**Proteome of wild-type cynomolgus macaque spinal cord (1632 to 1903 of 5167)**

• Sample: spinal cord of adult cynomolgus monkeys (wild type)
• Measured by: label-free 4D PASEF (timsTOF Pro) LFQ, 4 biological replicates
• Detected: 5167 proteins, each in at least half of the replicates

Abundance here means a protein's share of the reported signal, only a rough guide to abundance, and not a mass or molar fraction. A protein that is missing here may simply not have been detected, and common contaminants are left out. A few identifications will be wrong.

creatine kinase (EGM_09863): 43 ppm; SEC14 like lipid binding 2 (SEC14L2): 43 ppm; Eukaryotic translation initiation factor 4 gamma 2 (EIF4G2): 43 ppm; CD200 molecule (CD200): 43 ppm; Proteasome subunit beta (PSMB2): 43 ppm; Neurofibromin 1 (NF1): 43 ppm; Tripartite motif-containing protein 5 (EGM_15292): 43 ppm; Cellular retinoic acid binding protein 1 (CRABP1): 42 ppm; RNA 3'-terminal phosphate cyclase (RTCA): 42 ppm; Brain cDNA, clone: QccE-19802, similar to human propionyl Coenzyme A carboxylase, beta polypeptide(PCCB) (A0A2K5UA05): 42 ppm; Proline rich transmembrane protein 2 (PRRT2): 42 ppm; Dynein light chain Tctex-type 3 (EGM_18677): 42 ppm; Thiamine-triphosphatase (THTPA): 42 ppm; Small ribosomal subunit protein eS6 (RPS6): 42 ppm; DnaJ heat shock protein family (Hsp40) member B12 (DNAJB12): 42 ppm.
Large ribosomal subunit protein uL30 (RPL7): 42 ppm; Exocyst complex component 3 (EGM_21263): 42 ppm; Synaptogyrin (A0A2K5WL10): 42 ppm; Splicing factor 3b subunit 1 (SF3B1): 42 ppm; SH3 domain containing GRB2 like 1, endophilin A2 (SH3GL1): 42 ppm; Dematin actin binding protein (DMTN): 42 ppm; Golgi apparatus protein 1 (EGM_11945): 42 ppm; Plexin B1 (PLXNB1): 42 ppm; Macaca fascicularis brain cDNA clone: QmoA-10229, similar to human calumenin (CALU), mRNA, RefSeq: NM_001219.2 (CALU): 42 ppm; Adaptor protein, phosphotyrosine interacting with PH domain and leucine zipper 2 (APPL2): 42 ppm; Vacuolar protein sorting-associated protein 16 homolog (VPS16): 42 ppm; GTPase activating protein and VPS9 domains 1 (GAPVD1): 42 ppm; Glutaredoxin-1 (GLRX): 42 ppm; Lamin B1 (LMNB1): 42 ppm; 55 kDa erythrocyte membrane protein (EGM_19365): 42 ppm.
ATP synthase subunit f, mitochondrial (G7PKP5): 42 ppm; DnaJ heat shock protein family (Hsp40) member C13 (DNAJC13): 42 ppm; 40S ribosomal protein S25 (EGM_08862): 42 ppm; Sorting nexin-2 (SNX2): 42 ppm; Phosphatidylserine lipase ABHD16A (ABHD16A): 42 ppm; SAM domain-containing protein (EGM_09965): 42 ppm; tRNA-nucleotidyltransferase 1, mitochondrial (EGM_10509): 42 ppm; Cytoplasmic FMR1-interacting protein (CYFIP1): 42 ppm; Inosine-5-monophosphate dehydrogenase (IMPDH): 42 ppm; Branched-chain-amino-acid aminotransferase (BCAT2): 42 ppm; Eukaryotic translation initiation factor 1 (EIF1): 41 ppm; Histone-lysine N-methyltransferase SETD7 (EGM_14704): 41 ppm; Acyl-CoA synthetase long chain family member 3 (ACSL3): 41 ppm; NADP-dependent oxidoreductase domain-containing protein (A0A7N9IHK5): 41 ppm; Cytosolic fatty-acid binding proteins domain-containing protein (EGM_11047): 41 ppm.
UDP-glucose 4-epimerase (GALE): 41 ppm; Tripartite motif containing 28 (TRIM28): 41 ppm; NECAP endocytosis associated 1 (NECAP1): 41 ppm; Serine/threonine-protein phosphatase CPPED1 (CPPED1): 41 ppm; Phenylalanine--tRNA ligase alpha subunit (EGM_09331): 41 ppm; DNA-(apurinic or apyrimidinic site) endonuclease (APEX1): 41 ppm; fatty acid amide hydrolase (FAAH): 41 ppm; Sidoreflexin (SFXN5): 41 ppm; Terpene cyclase/mutase family member (EGM_08788): 41 ppm; Histone H2A (EGM_12543): 41 ppm; Solute carrier family 8 member A2 (SLC8A2): 41 ppm; WD repeat and FYVE domain containing 3 (WDFY3): 41 ppm; Large ribosomal subunit protein uL16 (RPL10): 40 ppm; Large ribosomal subunit protein eL38 (RPL38): 40 ppm; EF-hand domain-containing protein (EGM_06589): 40 ppm.
Prostaglandin F2 receptor inhibitor (PTGFRN): 40 ppm; Trifunctional purine biosynthetic protein adenosine-3 (EGM_20615): 40 ppm; Myosin heavy chain 11 (MYH11): 40 ppm; Guanine deaminase (EGM_07079): 40 ppm; Stress-activated protein kinase JNK (MAPK10): 40 ppm; 5-nucleotidase (NT5E): 40 ppm; Phosphofurin acidic cluster sorting protein 2 (EGM_17016): 40 ppm; Ubiquitin carboxyl-terminal hydrolase MINDY (MINDY4): 40 ppm; Spermine synthase (SMS): 40 ppm; Protein-glutamine gamma-glutamyltransferase 2 (EGM_02102): 40 ppm; Receptor expression-enhancing protein (EGM_20076): 40 ppm; Testis cDNA clone: QtsA-11507, similar to human superkiller viralicidic activity 2-like (S. cerevisiae)(SKIV2L) (A0A2K5WFV6): 40 ppm; Large ribosomal subunit protein eL19 (RPL19): 40 ppm; Myosin light chain kinase (MYLK): 40 ppm; Acetyl-CoA carboxylase kinase (PRKAA1): 40 ppm.
Sushi domain-containing protein (EGM_20464): 39 ppm; Protein lin-7-like protein A (EGM_03537): 39 ppm; Phosphorylase b kinase regulatory subunit (PHKB): 39 ppm; Myelin protein P0 (MPZ): 39 ppm; UDP-N-acetylhexosamine pyrophosphorylase-like protein 1 (EGM_06477): 39 ppm; Protein kinase C (PRKCE): 39 ppm; MAP kinase-activating death domain protein (EGM_05665): 39 ppm; Tensin 1 (TNS1): 39 ppm; Phosphoacetylglucosamine mutase (PGM3): 39 ppm; Ras-related protein R-Ras (EGM_21104): 39 ppm; Exocyst complex component 5 (EXOC5): 39 ppm; Cytochrome c (EGM_08905): 39 ppm; Mitochondrial glutamate carrier 1 (EGM_20975): 39 ppm; Serpin domain-containing protein (EGM_10918): 39 ppm; Plexin B2 (PLXNB2): 39 ppm.
40S ribosomal protein S27 (A0A2K5U4U7): 39 ppm; SH3 domain-binding glutamic acid-rich-like protein (SH3BGRL2): 39 ppm; UDP-glucose glycoprotein glucosyltransferase 1 (UGGT1): 38 ppm; C2 domain-containing protein (EGM_02135): 38 ppm; Optineurin (OPTN): 38 ppm; ADP ribosylation factor guanine nucleotide exchange factor 2 (ARFGEF2): 38 ppm; MAGUK p55 scaffold protein 2 (MPP2): 38 ppm; 40S ribosomal protein S21 (RPS21): 38 ppm; WD repeat-containing protein 13 (EGM_18745): 38 ppm; Ribosomal protein S7 domain-containing protein (EGM_10232): 38 ppm; Histidine triad nucleotide binding protein 2 (HINT2): 38 ppm; 39S ribosomal protein L12, mitochondrial (EGM_08274): 38 ppm; calcium/calmodulin-dependent protein kinase (EGM_14633): 38 ppm; Exocyst complex component 1 (EXOC1): 38 ppm; Rab3 GTPase-activating protein catalytic subunit (EGM_05170): 38 ppm.
Calmodulin regulated spectrin associated protein family member 2 (CAMSAP2): 38 ppm; RAB3 GTPase activating non-catalytic protein subunit 2 (RAB3GAP2): 38 ppm; BRCA1 associated protein (BRAP): 38 ppm; Translation initiation factor eIF-2B subunit beta (EGM_20608): 38 ppm; 60S ribosomal protein L6 (G7PIQ1): 38 ppm; Glyoxylate and hydroxypyruvate reductase (GRHPR): 38 ppm; Sodium voltage-gated channel beta subunit 4 (SCN4B): 38 ppm; Large ribosomal subunit protein eL32 (RPL32): 38 ppm; Protein farnesyltransferase subunit beta (FNTB): 38 ppm; Small ribosomal subunit protein eS17 (G7P686): 38 ppm; RuvB-like helicase (RUVBL1): 38 ppm; Ig-like domain-containing protein (A0A2K5TW15): 38 ppm; Transmembrane protein 205 (TMEM205): 38 ppm; Gamma-glutamylaminecyclotransferase (EGM_08592): 38 ppm; ATPase H+ transporting accessory protein 1 (ATP6AP1): 37 ppm.
Small acidic protein (C11orf58): 37 ppm; Glutamate decarboxylase 2 (EGM_17883): 37 ppm; Small ribosomal subunit protein eS28 (RPS28): 37 ppm; Prefoldin subunit 4 (PFDN4): 37 ppm; Rap-GAP domain-containing protein (EGM_00312): 37 ppm; Diphosphomevalonate decarboxylase (MVD): 37 ppm; Carboxymethylenebutenolidase homolog (CMBL): 37 ppm; Fatty acid 2-hydroxylase (FA2H): 37 ppm; Translocase of outer mitochondrial membrane 40 (TOMM40): 37 ppm; Lysosome-associated membrane glycoprotein 5 (EGM_02320): 37 ppm; Pfetin (EGM_08541): 37 ppm; Potassium voltage-gated channel subfamily A member 2 (EGM_00926): 37 ppm; Heterogeneous nuclear ribonucleoprotein F (HNRNPF): 37 ppm; SPARC (SPARC): 37 ppm; Methionine aminopeptidase 2 (METAP2): 37 ppm.
3-hydroxybutyrate dehydrogenase type 2 (EGM_19957): 37 ppm; EF-hand domain-containing protein (G7PRC6): 37 ppm; ubiquitinyl hydrolase 1 (OTUD7B): 37 ppm; Testis cDNA clone: QtsA-16633, similar to human KH domain containing, RNA binding, signal transductionassociated 1 (KHDRBS1) (A0A2K5U823): 37 ppm; Guanine nucleotide-binding protein subunit gamma (GNG4): 37 ppm; HECT and RLD domain containing E3 ubiquitin protein ligase 4 (HERC4): 37 ppm; ASPSCR1 tether for SLC2A4, UBX domain containing (ASPSCR1): 36 ppm; Leucine rich repeat and sterile alpha motif containing 1 (LRSAM1): 36 ppm; Macaca fascicularis brain cDNA clone: QflA-23093, similar to human nascent-polypeptide-associated complex alpha polypeptide(NACA), mRNA, RefSeq: NM_005594.2 (I7G7L7): 36 ppm; Ankyrin repeat and MYND domain-containing protein 2 (EGM_12718): 36 ppm; Protein tyrosine phosphatase 4A2 (PTP4A2): 36 ppm; Calcitonin gene-related peptide type 1 receptor (EGM_04135): 36 ppm; Thymopoietin (A0A2K5WJJ6): 36 ppm; Testis cDNA clone: QtsA-11352, similar to human syndecan binding protein (syntenin) (SDCBP) (SDCBP): 36 ppm; Lon N-terminal domain-containing protein (A0A2K5VG16): 36 ppm.
Mitochondrial fission factor (MFF): 36 ppm; Endoplasmic reticulum oxidoreductase 1 alpha (ERO1A): 36 ppm; J domain-containing protein (EGM_04340): 36 ppm; SPIN-DOC-like zinc-finger domain-containing protein (EGM_10802): 36 ppm; Kinesin light chain (KLC2): 36 ppm; Phosphatidylinositol-3,5-bisphosphate 3-phosphatase (MTMR2): 36 ppm; Electrogenic aspartate/glutamate antiporter SLC25A13, mitochondrial (SLC25A13): 36 ppm; Transporter (EGM_00581): 36 ppm; RAB11 binding and LisH domain, coiled-coil and HEAT repeat containing (RELCH): 36 ppm; Transportin 1 (TNPO1): 36 ppm; O-GlcNAcase (OGA): 36 ppm; Pleckstrin and Sec7 domain containing 3 (PSD3): 36 ppm; Nucleophosmin (NPM1): 36 ppm; Macaca fascicularis brain cDNA clone: QmoA-10922, similar to human ring-box 1 (RBX1), mRNA, RefSeq: NM_014248.2 (G7PFM3): 36 ppm; Transmembrane protein 43 (EGM_03550): 36 ppm.
Solute carrier family 14 member 1 (Kidd blood group) (SLC14A1): 36 ppm; PX domain-containing protein (EGM_20303): 36 ppm; Macaca fascicularis brain cDNA clone: QbsB-10843, similar to human ribosomal protein S10 (RPS10), mRNA, RefSeq: NM_001014.2 (I7G299): 36 ppm; Axin interactor, dorsalization-associated protein (AIDA): 36 ppm; Protein phosphatase 1 regulatory subunit 21 (EGM_04793): 35 ppm; Phosphoribosyl pyrophosphate synthetase associated protein 1 (PRPSAP1): 35 ppm; Importin subunit alpha (KPNA1): 35 ppm; Switch-associated protein 70 (EGM_05861): 35 ppm; Cystatin domain-containing protein (EGM_10805): 35 ppm; ASD2 domain-containing protein (A0A2K5UTJ8): 35 ppm; Cysteine protease (ATG4B): 35 ppm; Meiotic recombination REC14 protein-like protein (EGM_16184): 35 ppm; NAD-dependent protein deacylase sirtuin-5, mitochondrial (SIRT5): 35 ppm; Protein argonaute-3 (EIF2C3): 35 ppm; Small ribosomal subunit protein eS19 (G7PXP9): 35 ppm.
DnaJ heat shock protein family (Hsp40) member C7 (DNAJC7): 35 ppm; Eukaryotic translation initiation factor 4B (EIF4B): 35 ppm; CTP synthase (CTPS2): 35 ppm; DHHA2 domain-containing protein (EGM_21040): 35 ppm; FUN14 domain containing 2 (FUNDC2): 35 ppm; RAD21 cohesin complex component like 1 (RAD21L1): 35 ppm; Macaca fascicularis brain cDNA clone: QflA-22885, similar to human KIAA1045 (KIAA1045), mRNA, RefSeq: XM_048592.4 (G7PS20): 35 ppm; Cell adhesion molecule 1 (CADM1): 35 ppm; Polypyrimidine tract-binding protein 1 (PTBP1): 35 ppm; Phosphatidylinositol binding clathrin assembly protein (PICALM): 35 ppm; Large ribosomal subunit protein uL6 (RPL9): 35 ppm; alanine transaminase (GPT): 35 ppm; Tudor domain-containing protein 7 (TDRD7): 35 ppm; Pseudouridine-5-phosphatase (EGM_18529): 35 ppm; Carboxypeptidase M (EGM_03482): 35 ppm.
Protein phosphatase 1 regulatory subunit 14 (PPP1R14A): 35 ppm; Fas apoptotic inhibitory molecule 2 (FAIM2): 35 ppm; Trafficking protein particle complex subunit (TRAPPC3): 35 ppm; Cell cycle control protein (EGM_13776): 35 ppm; Sperm associated antigen 9 (SPAG9): 34 ppm; Calcium/calmodulin dependent protein kinase kinase 1 (CAMKK1): 34 ppm; CYFIP related Rac1 interactor A (CYRIA): 34 ppm; Far upstream element binding protein 1 (FUBP1): 34 ppm; Kinesin family member 1B (KIF1B): 34 ppm; 6-phosphofructo-2-kinase/fructose-2,6-biphosphatase 2 (PFKFB2): 34 ppm; SH3 domain containing kinase binding protein 1 (SH3KBP1): 34 ppm; Twinfilin actin binding protein 1 (TWF1): 34 ppm; IRG-type G domain-containing protein (EGM_09813): 34 ppm; Tripartite motif containing 25 (TRIM25): 34 ppm; Prostaglandin reductase 2 (EGM_16789): 34 ppm.
Serine hydroxymethyltransferase (SHMT1): 34 ppm; Vacuolar protein sorting-associated protein 53 homolog (VPS53): 34 ppm; AAA+ ATPase domain-containing protein (EGM_18174): 34 ppm; Golgi complex-associated protein of 16 kDa (EGM_17265): 34 ppm; CKLF like MARVEL transmembrane domain containing 5 (CMTM5): 34 ppm; Enolase-phosphatase E1 (ENOPH1): 34 ppm; Seipin (BSCL2): 33 ppm; Macaca fascicularis brain cDNA clone: QbsA-10445, similar to human leukocyte receptor cluster (LRC) member 4 (LENG4), mRNA, RefSeq: NM_024298.2 (G7PYS1): 33 ppm; Alsin Rho guanine nucleotide exchange factor ALS2 (ALS2): 33 ppm; diphosphoinositol-polyphosphate diphosphatase (NUDT3): 33 ppm; Phosphatidylinositol-specific phospholipase C X domain-containing protein (EGM_15010): 33 ppm; Sorting nexin 12 (SNX12): 33 ppm; Eukaryotic peptide chain release factor subunit 1 (ETF1): 33 ppm; 26S proteasome non-ATPase regulatory subunit 14 (PSMD14): 33 ppm; Tyrosine-protein kinase (FYN): 33 ppm.
Cationic amino acid transporter C-terminal domain-containing protein (EGM_10897): 33 ppm; NADH-ubiquinone oxidoreductase chain 3 (ND3): 33 ppm; Syntaxin binding protein 5 (STXBP5): 33 ppm; Small glutamine rich tetratricopeptide repeat co-chaperone beta (SGTB): 33 ppm; Kinesin family member 13B (KIF13B): 33 ppm; Dystroglycan 1 (EGM_00035): 33 ppm; Kinesin-like protein KIF3A (KIF3A): 33 ppm; Uncharacterized protein (A0A2K5WID4): 33 ppm; Eukaryotic translation initiation factor 3 subunit M (EIF3M): 33 ppm; Casein kinase 2 alpha 2 (CSNK2A2): 33 ppm; Leucine rich glioma inactivated 1 (LGI1): 33 ppm; SLIT-ROBO Rho GTPase-activating protein 2 (EGM_01458): 33 ppm; von Willebrand factor (VWF): 33 ppm; Target of myb1 membrane trafficking protein (TOM1): 33 ppm; RAN binding protein 1 (RANBP1): 33 ppm.
MMS19 nucleotide excision repair protein (MMS19): 33 ppm; Phosphatidylinositol-3,5-bisphosphate 3-phosphatase (EGM_19287): 33 ppm; Ferrochelatase (FECH): 32 ppm; Abl interactor 2 (ABI2): 32 ppm; FMR1 autosomal homolog 1 (FXR1): 32 ppm; Protein transport protein Sec24C (A0A7N9D9T7): 32 ppm; Nicotinamide phosphoribosyltransferase (EGM_12848): 32 ppm; Protein S100 (S100A16): 32 ppm; PBX homeobox interacting protein 1 (EGM_01143): 32 ppm; Tuberous sclerosis 2 protein (EGM_11350): 32 ppm; Abhydrolase domain containing 6, acylglycerol lipase (ABHD6): 32 ppm; type I protein arginine methyltransferase (PRMT1): 32 ppm; DDHD domain-containing protein (EGM_05362): 32 ppm, found in 3 of 4; RALY heterogeneous nuclear ribonucleoprotein (RALY): 32 ppm; Phosphoglycerate mutase (PGAM2): 32 ppm.
N-acylneuraminate cytidylyltransferase (EGM_20362): 32 ppm; Neurexin 3 (A0A2K5UVJ1): 32 ppm; Serotransferrin (TF): 32 ppm; UV excision repair protein RAD23 (RAD23B): 32 ppm; Opioid-binding protein/cell adhesion molecule-like protein (OPCML): 32 ppm; Proteasome activator complex subunit 1 (PSME1): 32 ppm; Regulator of microtubule dynamics 3 (RMDN3): 32 ppm; Monocarboxylate transporter 1 (SLC16A1): 32 ppm; 5-nucleotidase, cytosolic II (NT5C2): 32 ppm; Mitochondrial pyruvate carrier (MPC2): 32 ppm; TOG domain-containing protein (EGM_03816): 32 ppm; Myotubularin related protein 9 (MTMR9): 32 ppm; Thioredoxin domain-containing protein 17 (TXNDC17): 32 ppm; Acireductone dioxygenase (ADI1): 32 ppm; Glycerophosphodiester phosphodiesterase domain containing 1 (GDPD1): 32 ppm.
MOB kinase activator 1A (MOB1A): 32 ppm; GBD/FH3 domain-containing protein (EGM_16998): 32 ppm.